PC 20:4_20:0

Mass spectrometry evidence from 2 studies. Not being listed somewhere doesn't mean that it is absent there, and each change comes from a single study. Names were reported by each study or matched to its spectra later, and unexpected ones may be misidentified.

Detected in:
* blood serum (Mus musculus)  1 study
* CD8+ T cells (Mus musculus)  1 study

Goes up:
* low-fiber purified diet vs chow, both with anti-PD-1, in serum of female C57BL/6J mice bearing subcutaneous tumors: 2.1x (n=8)